# Homo sapiens JOSD2 – Josephin-2

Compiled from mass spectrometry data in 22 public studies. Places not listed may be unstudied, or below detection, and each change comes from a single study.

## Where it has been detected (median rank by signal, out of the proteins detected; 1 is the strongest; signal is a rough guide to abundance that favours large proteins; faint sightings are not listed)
substantia nigra [no. 1900 of 5200 (1 study)]
Hs 578T cells [no. 3100 of 5500 (1 study)]
MCF-7 cells [no. 3800 of 6400 (2 studies, 2900 to 4800)]
soleus muscle [no. 4000 of 5800 (1 study)]
white matter [no. 4800 of 6900 (1 study)]
IMR-90 cells [no. 5400 of 8800 (1 study)]
MV4-11 cells [no. 5000 of 7400 (1 study)]

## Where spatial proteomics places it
cytosol [NCI-H1568 cells]

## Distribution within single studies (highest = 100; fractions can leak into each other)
MCF7 cells 100, LCC2 cells 73, BT-549 cells 65, SK-BR-3 cells 59, down to HCC1187 cells 28
MCF7 cells 100, T47D cells 86, HCC1419 cells 79, HCC38 cells 73, down to SUM149PT cells 45
HCC1937 cells 100, BT-549 cells 94, MDA-MB-231 cells 63, MDA-MB-453 cells 63, down to HCC1599 cells 41
DND-41 cells 100, TALL-104 cells 83, Jurkat cells 79, A3 cells 73, down to Kasumi-2 cells 17

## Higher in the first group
human A431 epidermoid carcinoma cells | gefitinib (48 h) vs untreated, both with control siRNA | 1.3× (n=3)
human ASC/TERT1 adipose-derived mesenchymal stem cells carrying a control shRNA vector | osteogenic induction for 14 days vs growth medium (day 0), control shRNA cells | 1.7× (n=3)
human BT474 breast cancer cells | 20 µM E2 vs untreated | 1.5× (n=4)
human HT-1080 fibrosarcoma cells | elesclomol with CuCl2 vs vehicle (DMSO) | 1.3× (n=3)
human HT-1080 fibrosarcoma cells | RSL3 vs vehicle (DMSO) | 1.6× (n=3)
NP-40-soluble fraction of human IMR90 lung fibroblasts | replicative senescent vs proliferative, both ATP-supplemented | 1.5× (n=4)
human MCF7 breast cancer cells | long-term estrogen-deprived (LTED) cells in their own estrogen-free medium vs parental cells in normal medium | 1.6× (n=3)
human MCF7 breast cancer cells | long-term estrogen deprivation vs parental regular medium | 2× (n=3)
human SH-SY5Y neuroblastoma cells | FT671 vs DMSO, undifferentiated | quantified only in Undiff FT671 (n=3)

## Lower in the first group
adipocytes differentiated in culture from stromal vascular fraction cells of human subcutaneous adipose tissue | rosiglitazone vs solvent control | 1.6× (n=7)
human MCF-7 breast cancer cells FACS-sorted from 3D spheroids | co-culture with neural progenitor cells vs spheroids alone | 1.3× (n=4)
human MCF7 breast cancer cells | tamoxifen-resistant (TAMR) vs parental, both serum-starved and unstimulated | 2.7× (n=3)
human MNT-1 melanoma cells | Benzyl-alpha-GalNAc vs untreated | 2.8× (n=4)
human NCI-H1944 lung adenocarcinoma cells | IFN-γ (48 h) vs no IFN-γ, both with negative control siRNA | 1.5× (n=3)
human NCI-H1944 lung adenocarcinoma cells | IFN-γ (48 h) vs no IFN-γ, both with PTP4A1 siRNA | 1.5× (n=3)

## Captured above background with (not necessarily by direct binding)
anti-HA pull-downs of lysate from human BT549 breast cancer cells | HA-Ub-VME probe pull-down vs no-probe control | quantified only in HA-Ub-VME probe (n=2)
StcE E447D mucin pull-downs from human Capan-2 pancreatic cancer cell lysate vs human Capan-2 pancreatic cancer cell lysate | StcE E447D pull-down vs unenriched lysate | 15× (n=3)
anti-HA pull-downs from human SH-SY5Y neuroblastoma cell lysates | HA-Ub-PA probe pull-down vs no-probe control | quantified only in probe, DMSO (n=2)